**LARP4 La-related protein 4 in Homo sapiens [Q71RC2] (entries 1 to 243 of 731)**

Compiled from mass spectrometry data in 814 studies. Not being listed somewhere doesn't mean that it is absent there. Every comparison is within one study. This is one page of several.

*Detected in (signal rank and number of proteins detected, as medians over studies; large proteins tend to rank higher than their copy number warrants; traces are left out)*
  OV81.2 cells; #460 of 7200 (1 study)
  OV231 cells; #500 of 7200 (1 study)
  Flp-In T-REx 293 cells; #840 of 8300 (1 study)
  VL-17A cells; #810 of 6100 (1 study)
  MDA-MB-231-LM2 cells; #850 of 5600 (1 study)
  RC-K8 cells; #1000 of 7800 (1 study)
  Patu-T cells; #600 of 2800 (1 study)
  adrenal gland; #920 of 6300 (1 study)
  A549 cells (Homo sapiens with Simian adenovirus Y25 with Severe acute respiratory syndrome coronavirus 2); #1000 of 6400 (1 study)
  SW480 and SW620 cells; #790 of 3700 (1 study)
  HCCLM3 cells; #1000 of 5800 (1 study)
  cultured breast cell line; #1100 of 6900 (1 study)
  PEO1 cells; #1100 of 6300 (1 study)
  NCI-H929 cells; #1300 of 8500 (1 study)
  1BR3-hTERT cells; #1200 of 7400 (1 study)
  embryoid bodies; #1200 of 7200 (1 study)
  luminal progenitor cells; #1100 of 5800 (1 study)
  SUM159PT cells; #1100 of 5600 (5 studies, 730 to 2800)
  SK-MEL-147 cells; #1400 of 8000 (1 study)
  OVCAR-3 cells; #1300 of 7300 (3 studies, 620 to 1800)
  RCC4 cells; #1200 of 6300 (1 study)
  GP2d cells; #1300 of 6200 (1 study)
  NCI-H1568 cells; #1300 of 7200 (1 study)
  MCF7 and T47D cells; #1400 of 7400 (1 study)
  aortic smooth muscle cells; #1200 of 5300 (1 study)
  MFM223 and MDA-MB-231 cells; #1300 of 6900 (1 study)
  OCI-Ly1 cells; #1500 of 7900 (1 study)
  T-ALL cells; #1400 of 7500 (1 study)
  ERα-CALUX cells; #1200 of 4700 (1 study)
  naive pluripotent stem cells; #1100 of 4300 (1 study)
  colon cancer cells; #1400 of 6100 (1 study)
  JJN-3 cells; #1600 of 8400 (1 study)
  MEL202 R625G-DEG cells; #1600 of 7900 (1 study)
  EA.hy926 cells; #1600 of 7900 (2 studies, 1300 to 1800)
  A375R cells; #1300 of 5600 (1 study)
  epithelium overlying fibroblastic foci; #890 of 2500 (1 study)
  SK-HEP-1 cells; #1100 of 3600 (1 study)
  A431 cells; #1600 of 8000 (2 studies)
  KM12 cells; #1500 of 6700 (1 study)
  A549-hACE2 cells (Homo sapiens with Severe acute respiratory syndrome coronavirus 2); #1500 of 6700 (1 study)
  DU145 cells; #1400 of 6200 (2 studies, 960 to 1900)
  giant cell tumor of bone cells; #1500 of 7000 (1 study)
  cholangiocytes; #1600 of 7500 (1 study)
  iPSC-derived retinal pigment epithelium; #1600 of 7600 (1 study)
  Flp-In 293 cells; #1600 of 7700 (1 study)
  EGI-1 cells; #1400 of 5800 (1 study)
  HEK293A cells; #1200 of 4400 (1 study)
  fibroblasts (Homo sapiens with Murine respirovirus); #1600 of 7300 (1 study)
  A549-hACE2 cells; #1500 of 6700 (1 study)
  KMS-34 cells; #1300 of 4700 (1 study)
  WM-266-4 cells; #930 of 2500 (1 study)
  Huh7 cells (Homo sapiens with SARS coronavirus); #1500 of 6500 (1 study)
  SK-BR-3 cells; #1400 of 5700 (2 studies, 1300 to 1600)
  HUVEC-CS cells; #1500 of 5900 (1 study)
  Huh7 cells; #1700 of 7200 (11 studies, middle half 1400 to 2000)
  SNU-C5 cells (Homo sapiens with Escherichia coli); #1900 of 9100 (1 study)
  Panc-1 cells; #1600 of 6600 (5 studies, 660 to 1800)
  NCI-H23 cells; #1500 of 6100 (2 studies, 1100 to 2000)
  hTERT RPE-1 cells; #1700 of 7100 (3 studies, 1300 to 2400)
  LNCaP AI cells; #1700 of 6700 (1 study)
  1321N1 cells; #2100 of 11000 (1 study)
  D283 Med cells; #2000 of 9600 (1 study)
  U2OS cells; #1600 of 5900 (16 studies, middle half 1300 to 2100)
  BeWo b30 cells; #1300 of 4000 (1 study)
  A549 cells (Homo sapiens with Human adenovirus C serotype 5); #1500 of 5600 (1 study)
  skeletal muscle fibers; #900 of 1900 (4 studies, 790 to 1400)
  SKOV3-IP1 cells; #1700 of 6300 (1 study)
  HMC3 cells; #1900 of 8100 (2 studies, 1100 to 2600)
  BLM cells; #1800 of 7700 (1 study)
  induced pluripotent stem cells; #1800 of 7700 (14 studies, middle half 1600 to 2100)
  BT-474 cells; #1600 of 5800 (4 studies, 890 to 2100)
  SNU-C5 cells; #1900 of 8000 (1 study)
  breast cell lines; #1000 of 2300 (1 study)
  LUHMES cells; #1500 of 4700 (2 studies, 1200 to 1800)
  HCT116 cells; #1600 of 5600 (30 studies, middle half 1200 to 1800)
  MUTZ-3 cells; #1400 of 4200 (1 study)
  22Rv1 cells; #1600 of 5100 (8 studies, middle half 1100 to 2200)
  LNCaP cells; #1700 of 6000 (7 studies, 1000 to 3000)
  foreskin fibroblasts; #1800 of 7200 (1 study)
  Huh7 cells (Homo sapiens with MERS coronavirus); #1800 of 6900 (1 study)
  A375 cells; #1700 of 6000 (13 studies, middle half 1600 to 2500)
  A549 cells (Homo sapiens with Severe acute respiratory syndrome coronavirus 2); #1400 of 4100 (4 studies, 570 to 2600)
  lymphoma cell lines; #2100 of 9100 (1 study)
  HD-MB03 cells; #1500 of 4300 (2 studies, 800 to 2200)
  MNT-1 cells; #1700 of 5800 (2 studies, 950 to 2500)
  pluripotent stem cells; #1700 of 5600 (1 study)
  glioblastoma cells; #1900 of 7200 (3 studies, 1600 to 2500)
  HAP1 cells; #1900 of 7000 (12 studies, middle half 1400 to 2000)
  Huh7 cells (Homo sapiens with Severe acute respiratory syndrome coronavirus 2); #1700 of 5900 (2 studies, 1600 to 1800)
  embryonic stem cells; #1900 of 7100 (6 studies, 1500 to 2400)
  A549 cells (Homo sapiens with Influenza A virus); #1900 of 7100 (4 studies, 1500 to 2200)
  H1975 cells; #1300 of 3000 (1 study)
  SW1990 cells; #1900 of 7000 (1 study)
  HFF-1 cells (Homo sapiens with Monkeypox virus); #1300 of 3000 (1 study)
  H1299 cells; #2000 of 7300 (3 studies, 2000 to 2600)
  T24 cells; #1500 of 4400 (4 studies, 1100 to 2100)
  Jurkat cells; #1900 of 6500 (15 studies, middle half 1600 to 2700)
  HEK293T cells; #1700 of 5400 (43 studies, middle half 1400 to 2100)
  KBM-7 cells; #2000 of 7500 (1 study)
  A2780 cells; #1800 of 6100 (4 studies, 1400 to 3200)
  AC16 cells; #1900 of 6500 (2 studies, 1600 to 2200)
  HFFF-TERT fibroblasts (Homo sapiens with Human betaherpesvirus 5); #2000 of 7000 (2 studies, 1700 to 2300)
  PSN1 cells; #2200 of 8900 (1 study)
  HT-1080 cells; #1700 of 5000 (5 studies, 1300 to 2300)
  RKO cells; #1800 of 5900 (7 studies, 900 to 2400)
  PC-3 and PC-3M cells; #1200 of 2600 (1 study)
  MDA-MB-231 cells; #1600 of 4700 (33 studies, middle half 1400 to 2300)
  bladder cancer cell lines; #1700 of 4900 (1 study)
  fibroblasts; #2000 of 7300 (3 studies, 1600 to 3400)
  trophectoderm-like cells; #2200 of 8600 (1 study)
  293T cells (Homo sapiens with Severe acute respiratory syndrome coronavirus 2); #2100 of 7600 (1 study)
  293T cells; #2100 of 7600 (1 study)
  MD55A3 cells; #2100 of 7700 (1 study)
  A549-ACE2 cells (Homo sapiens with Severe acute respiratory syndrome-related coronavirus); #1800 of 5700 (1 study)
  LS180 cells; #2500 of 11000 (1 study)
  SK-MEL-28 cells; #2000 of 7000 (2 studies)
  KM12SM cells; #2000 of 6700 (1 study)
  SW620 cells; #2000 of 6500 (5 studies, 1300 to 2600)
  HaCaT cells (Homo sapiens with Human alphaherpesvirus 1); #1900 of 5800 (1 study)
  A549 cells; #2000 of 6400 (25 studies, middle half 1400 to 2300)
  bone marrow mesenchymal stem cells; #2100 of 7100 (1 study)
  Panc 10.05 cells; #1800 of 5500 (1 study)
  HaCaT cells; #2300 of 8400 (3 studies, 1900 to 2800)
  dermal microvascular endothelial cells; #2000 of 6700 (2 studies, 1800 to 2200)
  QBI-293 cells; #2100 of 7000 (1 study)
  SaOS-2 cells; #2100 of 7000 (1 study)
  MDA-MB-468 cells; #1900 of 5600 (5 studies, 1200 to 2900)
  NT2-D1 cells; #1700 of 4800 (1 study)
  U-87 MG cells; #2200 of 7900 (2 studies, 1900 to 2500)
  TIG-3 cells; #2100 of 6700 (1 study)
  A549-ACE2 cells (Homo sapiens with Severe acute respiratory syndrome coronavirus 2); #1900 of 5700 (3 studies, 1300 to 2000)
  OMM2.3 cells; #1400 of 3300 (1 study)
  osteosarcoma cells; #2100 of 7100 (1 study)
  A549-ACE2 cells; #1900 of 5700 (3 studies, 1200 to 2000)
  K562 cells; #2000 of 6100 (21 studies, middle half 1900 to 2700)
  NCI-H1975 cells; #1900 of 5500 (2 studies, 1600 to 2200)
  LM3 cells; #1900 of 5300 (1 study)
  glioma stem cells; #2200 of 7000 (3 studies, 430 to 2300)
  iPSC-derived cardiomyocytes; #2400 of 8600 (2 studies, 1800 to 3000)
  T cells; #1600 of 4000 (3 studies, 1500 to 1700)
  MCF-7 cells; #1900 of 5400 (25 studies, middle half 1500 to 2300)
  MCF10A cells; #2100 of 6800 (6 studies, 910 to 3100)
  HT-29 cells; #2200 of 7500 (5 studies, 1300 to 2900)
  MelJuSo cells; #1800 of 5000 (2 studies, 1500 to 2100)
  iPSC-derived endothelial cells; #2100 of 6700 (1 study)
  intrahepatic cholangiocarcinoma cell lines; #1300 of 2700 (1 study)
  iPS cells; #2200 of 7100 (2 studies, 1600 to 2900)
  SW480 cells; #2100 of 6700 (8 studies, middle half 1700 to 2400)
  ACHN cells; #1500 of 3400 (1 study)
  H460 cells; #1800 of 4800 (2 studies, 1300 to 2400)
  SUIT-2 cells; #1300 of 2500 (1 study)
  MRC-5 cells (Homo sapiens with Simian adenovirus Y25 with Severe acute respiratory syndrome coronavirus 2); #2000 of 5900 (1 study)
  Huh-7 Lunet cells; #1400 of 2700 (1 study)
  GSC456 glioblastoma stem cells; #2200 of 7000 (1 study)
  Caki-1 cells; #1500 of 3400 (1 study)
  KM12C cells; #2200 of 6800 (1 study)
  SK-MEL-2 cells; #2200 of 6600 (1 study)
  JHOC-5 cells; #2200 of 6900 (2 studies, 1500 to 2900)
  LM2 cells; #2300 of 7400 (1 study)
  HEK293 cells; #2200 of 6400 (41 studies, middle half 1700 to 2700)
  HEK293 Flp-In cells; #2500 of 8400 (1 study)
  UM-UC-3 cells; #1700 of 4100 (2 studies, 1600 to 1900)
  N/TERT keratinocytes; #1900 of 4700 (1 study)
  HCT-15 cells; #2100 of 5900 (2 studies, 1600 to 2600)
  JSQ-3 cells; #1600 of 3300 (1 study)
  OMM2.5 cells; #1600 of 3400 (1 study)
  LN-229 cells; #1500 of 2900 (1 study)
  MIA PaCa-2 cells; #2100 of 6100 (8 studies, middle half 2000 to 2400)
  fibroblasts (Homo sapiens with Human betaherpesvirus 5); #2300 of 6900 (1 study)
  kidney; #2200 of 6400 (1 study)
  SK-N-SH cells (Homo sapiens with Severe acute respiratory syndrome coronavirus 2); #1900 of 4600 (1 study)
  mesenchymal stem cells; #2200 of 6300 (3 studies, 2100 to 2400)
  SIG-M5 cells; #2100 of 5800 (1 study)
  C-28/I2 cells; #1700 of 3800 (1 study)
  hematopoietic stem cells; #1600 of 3500 (1 study)
  HBEC3-KT cells; #1900 of 4600 (1 study)
  IMR-90 cells; #2400 of 7500 (1 study)
  SUIT-2.028 cells; #1200 of 1700 (1 study)
  RD cells; #2500 of 7700 (2 studies, 2100 to 2900)
  LS1034 cells; #2500 of 7900 (1 study)
  BE(2)-C cells; #2100 of 5400 (2 studies, 2000 to 2200)
  trophoblast stem cells; #2100 of 5200 (2 studies, 1800 to 2300)
  low-grade serous ovarian carcinoma cell lines; #2100 of 5500 (1 study)
  H4 neuroglioma cells; #1700 of 3500 (1 study)
  MOLT-4 cells; #2100 of 5600 (2 studies, 1500 to 2800)
  T47D cells; #2200 of 5700 (4 studies, 1100 to 3600)
  IMR-32 cells; #1600 of 3200 (1 study)
  SK-MEL-239 cells; #2000 of 4700 (1 study)
  Hep3B2.1-7 cells; #2300 of 6600 (1 study)
  BJ-5ta cells; #2300 of 6400 (1 study)
  Caki-2 cells; #1700 of 3300 (1 study)
  Caco-2 cells; #2200 of 5700 (4 studies, 1300 to 4500)
  BT-549 cells; #2400 of 7000 (3 studies, 1800 to 2900)
  induced hepatocytes; #2200 of 5900 (1 study)
  OCI cells; #1600 of 2900 (1 study)
  SCC61 cells; #1700 of 3300 (1 study)
  PC-3 cells; #2300 of 6400 (9 studies, middle half 1800 to 2600)
  A-498 cells; #2100 of 5300 (2 studies, 1900 to 2400)
  HPNE cells; #2100 of 4900 (1 study)
  ARPE-19 cells; #2700 of 8300 (1 study)
  RT-112 cells; #1500 of 2600 (2 studies, 1300 to 1700)
  RERF-LC-KJ cells; #1700 of 3300 (1 study)
  granulosa cells; #2100 of 5200 (2 studies, 1900 to 2400)
  gastric cancer cell lines; #2600 of 7500 (1 study)
  pancreatic cancer cells; #2400 of 6300 (3 studies, 1400 to 3300)
  H1792 cells; #1600 of 2900 (1 study)
  1411H cells; #1400 of 2100 (1 study)
  Burkitt lymphoma tumor; #2100 of 4900 (1 study)
  SeAx cells; #1800 of 3500 (1 study)
  BT-20 cells; #2700 of 8100 (1 study)
  SW1463 cells; #2800 of 8600 (1 study)
  HPDE cells; #1500 of 2500 (1 study)
  ChiPS4 cells; #1900 of 3900 (1 study)
  T-REx-293 cells; #2500 of 7100 (2 studies, 2500 to 2600)
  WPMY-1 cells; #1700 of 3100 (1 study)
  KG-1 cells; #2300 of 6000 (1 study)
  ACH-3P cells; #1500 of 2600 (1 study)
  NB1 cells; #2800 of 8300 (2 studies, 2300 to 3200)
  SCC13 cells; #2000 of 4400 (1 study)
  UT-7 cells; #2300 of 5900 (1 study)
  HEL cells; #2300 of 5500 (1 study)
  KYSE-270 cells; #2800 of 8300 (1 study)
  coronary artery smooth muscle cells; #1900 of 4000 (1 study)
  NCI-H1650 cells; #1800 of 3300 (1 study)
  VM-Cub-1 cells; #1500 of 2400 (1 study)
  SD-1 cells; #2300 of 5700 (1 study)
  A549 cells (Homo sapiens with Influenza B virus); #2200 of 5300 (1 study)
  urothelial tumoroids; #1900 of 3800 (1 study)
  SK-N-BE(2) cells (Homo sapiens with Human alphaherpesvirus 3); #2300 of 5600 (1 study)
  Ewing sarcoma cells; #2600 of 7300 (1 study)
  Caco-2 cells (Homo sapiens with Severe acute respiratory syndrome coronavirus 2); #2200 of 5100 (4 studies, 2000 to 2300)
  Ishikawa cells; #2300 of 5400 (2 studies, 2000 to 2600)
  AC16 cells (Homo sapiens with Severe acute respiratory syndrome coronavirus 2); #2000 of 4400 (1 study)
  H4 cells; #2200 of 5100 (1 study)
  Expi293F cells; #1800 of 3400 (1 study)
  SQ20B cells; #1800 of 3200 (1 study)
  RPMI-8226 cells; #2400 of 6200 (2 studies, 1600 to 3300)
  brain endothelial cells; #2900 of 8500 (1 study)
  imBMEP-A cells; #1800 of 3500 (1 study)
  aortic endothelial cells; #2900 of 8600 (1 study)
  NB4 cells; #2400 of 6000 (1 study)
  Ramos cells; #2100 of 4500 (5 studies, 1700 to 2600)
  cancer cell lines; #2600 of 6900 (2 studies, 2500 to 2700)